## Cyanocobalamin reductase / alkylcobalamin dealkylase (MMACHC), Homo sapiens

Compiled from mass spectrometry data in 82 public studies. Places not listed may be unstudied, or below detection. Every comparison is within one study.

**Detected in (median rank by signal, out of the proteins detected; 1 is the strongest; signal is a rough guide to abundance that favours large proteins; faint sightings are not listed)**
- liver: #2800 of 5200 (4 studies, 1600 to 5400)
- PANC-1 cells: #4000 of 8400 (1 study)
- 1321N1 cells: #4700 of 11000 (1 study)
- U2OS cells: #4300 of 8700 (1 study)
- OVCAR-8 cells: #3800 of 6600 (1 study)
- HEK293 cells: #4200 of 7900 (12 studies, middle half 3600 to 5200)
- HEK293T cells: #4000 of 7300 (11 studies, middle half 2800 to 4300)
- K562 cells: #4000 of 6900 (1 study)
- MIA PaCa-2 cells: #3700 of 6100 (3 studies, 3300 to 3900)
- RKO cells: #4100 of 7200 (2 studies, 3800 to 4400)
- LM2 cells: #4200 of 7400 (1 study)
- SK-MEL-2 cells: #4000 of 6600 (1 study)
- HCT116 cells: #5200 of 11000 (1 study)
- HepG2 cells: #4200 of 6800 (2 studies, 2700 to 5600)
- OPM-2 cells: #4600 of 8100 (1 study)
- LP-1 cells: #4600 of 8100 (1 study)
- LNCaP cells: #4900 of 8800 (1 study)
- PSN1 cells: #5000 of 8900 (1 study)
- lymphoma cell lines: #5100 of 9100 (1 study)
- Flp-In 293 cells: #4700 of 7700 (1 study)
- DU145 cells: #4200 of 6000 (1 study)
- MEG-01 cells: #4700 of 7400 (1 study)
- SK-MEL-147 cells: #5000 of 8000 (1 study)
- Huh7 cells: #5900 of 11000 (1 study)
- SaOS-2 cells: #4700 of 7000 (1 study)
- NCI-H2030 cells: #5100 of 7900 (1 study)
- MCF7 cells: #5200 of 8400 (2 studies, 4500 to 6000)
- Flp-In T-REx 293 cells: #5300 of 8300 (1 study)
- QBI-293 cells: #4800 of 7000 (1 study)
- SW1990 cells: #4900 of 7000 (1 study)
- melanoma cells: #5100 of 7400 (1 study)
- SK-MEL-28 cells: #6100 of 11000 (1 study)
- HEK293 Flp-In cells: #5400 of 8400 (1 study)
- SH-SY5Y cells: #5700 of 9000 (2 studies, 4900 to 6400)
- LPS141 cells: #5500 of 8200 (1 study)
- NCI-H1975 cells: #5500 of 7900 (1 study)
- HMC3 cells: #5700 of 8200 (1 study)
- NCI-H660 cells: #6500 of 9500 (1 study)
- MDA-MB-468 cells: #7000 of 11000 (1 study)
- LS180 cells: #7100 of 11000 (1 study)
- prostate cancer cells: #6700 of 9600 (1 study)

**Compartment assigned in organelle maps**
- cytosol: NCI-H1568 cells, HEK293 cells

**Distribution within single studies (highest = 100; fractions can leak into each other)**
- autonomic ganglia cancer cell lines 100, haematopoietic and lymphoid cancer cell lines 91, pleura cancer cell lines 65, bone cancer cell lines 63, down to ovary cancer cell lines 33
- BT-549 cells 100, MDA-MB-468 cells 70, HCC2157 cells 68, MDA-MB-453 cells 65, down to SUM185PE cells 44
- KARPAS-45 cells 100, A3 cells 86, TANOUE cells 77, RPMI-8402 cells 75, down to COG-LL-394h cells 28
- HEK293T cells 100, SK-N-AS cells 57, CAL-33 cells 32, Jurkat cells 23
- HLF cells 100, HuH-6 cells 58, HLE cells 52, Hep3B cells 42, down to SNU-387 cells 9
- HLF cells 100, PH5CH-LTm cells 74, Huh-6 cells 58, HLE cells 53, down to SNU-387 cells 9

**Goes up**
- EBV infection (2 days) vs uninfected, in primary B cells isolated from human peripheral blood and cultured: 2.5x (n=3)
- EBV infection (4 days) vs uninfected, in primary B cells isolated from human peripheral blood and cultured: 2.4x (n=3)
- EBV infection (7 days) vs uninfected, in primary B cells isolated from human peripheral blood and cultured: 2.5x (n=3)
- EBV infection (14 days) vs uninfected, in primary B cells isolated from human peripheral blood and cultured: 3x (n=3)
- EBV infection (28 days) vs uninfected, in primary B cells isolated from human peripheral blood and cultured: 2.9x (n=3)
- heat shock vs control, in crude chromatin fraction of human HEK293 cells: 9.3x (n=3)
- heat shock followed by recovery vs control, in crude chromatin fraction of human HEK293 cells: 8.1x (n=3)

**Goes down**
- riboflavin-deficient vs 1 µM riboflavin medium, 144 h, in human A375 melanoma cells: 1.6x (n=5)
- gefitinib (48 h) vs untreated, both with BCL6 siRNA, in human A431 epidermoid carcinoma cells: 1.5x (n=3)
- covalent PIN1 inhibitor CL71 vs DMSO, in cultured human cells: 1.5x (n=2)
- covalent PIN1 inhibitor CL74 vs DMSO, in cultured human cells: 1.5x (n=2)
- cysteine vs untreated, in human cultured cells: 1.5x (n=3)
- MFN2 knockout vs wild type, in human HEK293 cells: 1.5x (n=5)
- doxycycline-induced SPG7 E409Q vs uninduced (DMSO), in human HEK cells with inducible His-tagged SPG7: 1.9x (n=5)
- chronic heat stress 39 °C for 1 day vs 37 °C, Hsp90α knockout, in human HEK293T cells: 1.8x (n=3)
- chronic heat stress 39 °C for 4 days vs 37 °C, Hsp90α knockout, in human HEK293T cells: 1.6x (n=3)
- chronic heat stress 39 °C for 1 day vs 37 °C, Hsp90β knockout, in human HEK293T cells: 2.2x (n=3)
- chronic heat stress 39 °C for 4 days vs 37 °C, Hsp90β knockout, in human HEK293T cells: 2.5x (n=3)
- DMAC1 knockout vs wild type, in human HEK293T cells: 1.6x (n=3)
- NDUFA8 knockout vs wild type, in human HEK293T cells: 1.9x (n=3)
- NDUFAF4 knockout vs wild type, in human HEK293T cells: 1.6x (n=3)
- NDUFB10 knockout vs wild type, in human HEK293T cells: 1.6x (n=3)
- narciclasine (24 h) vs DMSO, in human HMC3 microglial cells: quantified only in DMSO control (n=3)
- PHD2 and GSTP1 double knockout vs control, in human HT29 colorectal cancer cells: 2.1x (n=3)
- Inflachromene (5 days) vs untreated, in proliferative early-passage human IMR90 lung fibroblasts: 1.5x (n=3)
- serum starvation (0.01% FBS, 1 day) vs complete medium, in proliferative early-passage human IMR90 lung fibroblasts: 1.5x (n=3)
- day 2 vs day 0 of neuronal differentiation, in H9 human embryonic stem cells differentiating into induced neurons by NGN2 induction: 1.4x (n=2)
- day 4 vs day 0 of neuronal differentiation, in H9 human embryonic stem cells differentiating into induced neurons by NGN2 induction: 1.4x (n=2)
- day 6 vs day 0 of neuronal differentiation, in H9 human embryonic stem cells differentiating into induced neurons by NGN2 induction: 1.7x (n=2)
- day 8 vs day 0 of neuronal differentiation, in H9 human embryonic stem cells differentiating into induced neurons by NGN2 induction: 1.7x (n=2); this study has 2 more such comparisons
- day 7 of neuronal induction vs undifferentiated iPSCs, in human iPSC-derived cells carrying doxycycline-inducible NGN2, cultured feeder-free: quantified only in iPSC (n=3)
- day 14 of neuronal induction vs undifferentiated iPSCs, in human iPSC-derived cells carrying doxycycline-inducible NGN2, cultured feeder-free: quantified only in iPSC (n=3)
- iPSC 201B7 vs parental dermal fibroblasts, in human induced pluripotent stem cells 201B7 vs human dermal fibroblasts HDF1388 in culture: 2.6x (n=3)
- day 3 of neuronal differentiation vs undifferentiated iPSCs, in human KOLF2.1J iPSCs differentiated into neurons in culture: 6.7x (n=5)
- day 7 of neuronal differentiation vs undifferentiated iPSCs, in human KOLF2.1J iPSCs differentiated into neurons in culture: quantified only in day 0 (n=5)
- day 10 of neuronal differentiation vs undifferentiated iPSCs, in human KOLF2.1J iPSCs differentiated into neurons in culture: quantified only in day 0 (n=5)
- day 14 of neuronal differentiation vs undifferentiated iPSCs, in human KOLF2.1J iPSCs differentiated into neurons in culture: quantified only in day 0 (n=5); this study has 2 more such comparisons
- 10 nM R1881 vs ethanol vehicle, in human LNCaP cells grown in charcoal-stripped serum medium: 1.8x (n=3)
- compound T (48 h) vs DMSO, in human LNCaP cells: 2x (n=3)
- tamoxifen-resistant (TAMR) vs parental, both serum-starved and unstimulated, in human MCF7 breast cancer cells: 1.8x (n=3)
- JPH203 vs untreated, in human MIA PaCa-2 pancreatic cancer cells: 1.4x (n=3)
- IFN-γ (24 h) vs no IFN-γ, both with PTP4A1 siRNA, in human NCI-H1944 lung adenocarcinoma cells: 1.5x (n=3)
- IFN-γ (48 h) vs no IFN-γ, both with PTP4A1 siRNA, in human NCI-H1944 lung adenocarcinoma cells: 2x (n=3)
- RMC-7977 (168 h) vs DMSO, in human PANC-1 pancreatic cancer cells: 1.6x (n=3)
- compound T (48 h) vs DMSO, in human PC3 cells: 1.7x (n=3)
- differentiation for 10 days vs undifferentiated, wild type, in human SH-SY5Y neuroblastoma cells: 1.5x (n=3)
- hypoxia vs normoxia, both at pH 7.4, in human SW1222 colorectal cancer cells: 1.8x (n=3)
- hypoxia vs normoxia, both at pH 6.4, in human SW1222 colorectal cancer cells: 3.4x (n=3)
- acidic pH 6.4 vs pH 7.4, both in hypoxia, in human SW1222 colorectal cancer cells: 2.4x (n=3)
- 2% DMSO vs N2B27 medium without DMSO, in human naive pluripotent stem cells differentiated in 2D culture toward trophectoderm: 2.3x

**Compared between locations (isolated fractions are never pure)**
- HLE cells vs PH5CH hepatocytes, in Homo sapiens: 1.9x higher (n=3)
- hiPS cells vs HEK293 cells, both carrying inducible KRAB-dCas9, in Homo sapiens: 5.2x lower (n=3)

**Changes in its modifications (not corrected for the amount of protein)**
- S244 phosphorylation (Q9Y4U1): 10% serum (10 min) vs untreated, in human MIA PaCa-2 cells: 160x lower (n=4)
- S245 phosphorylation (Q9Y4U1): Salmonella infection for 2 h vs 30 min, in human HCT116 cells: 1.6x lower (n=3)
- S245 phosphorylation (Q9Y4U1): 10% serum (10 min) vs untreated, in human ML-1 cells: 1.6x higher (n=4)
- S245 phosphorylation (Q9Y4U1): brigatinib (2.5 µM, 24 h) vs untreated, in human OVCAR-8 ovarian cancer cells: 1.4x higher (n=3)
- S247 phosphorylation (Q9Y4U1): 10% serum (10 min) vs untreated, in human DLD-1 cells: 140x lower (n=4)
- S268 phosphorylation (Q9Y4U1): 10% serum (10 min) vs untreated, in human ML-1 cells: 3.4x higher (n=4)
- S271 phosphorylation (Q9Y4U1): 10% serum (10 min) vs untreated, in human DLD-1 cells: 3.2x higher (n=4)
- S275 phosphorylation (Q9Y4U1): 10% serum (10 min) vs untreated, in human ML-1 cells: 3.4x lower (n=4)
- S275 phosphorylation (Q9Y4U1): okadaic acid vs untreated, in human retinal pigment epithelial cells: 1.4x lower (n=3)
- S275 phosphorylation (Q9Y4U1): DYRK1A(WT)-SFB overexpression vs parental, in human RPE-1 retinal pigment epithelial cells: 1.4x lower (n=4)
- S279 phosphorylation (Q9Y4U1): USP7 inhibitor (2 h) vs untreated, in human retinal pigment epithelial cells: 2.3x higher (n=3)
- S279 phosphorylation (Q9Y4U1): USP7 inhibitor (4 h) vs untreated, in human retinal pigment epithelial cells: 2.1x higher (n=2)
- S279 phosphorylation (Q9Y4U1): okadaic acid vs untreated, in human retinal pigment epithelial cells: 2.6x higher (n=3)
- S279 phosphorylation (Q9Y4U1): MRTX1257 (24 h) vs DMSO, in human SW837 colorectal cancer cells: 1.4x lower (n=4)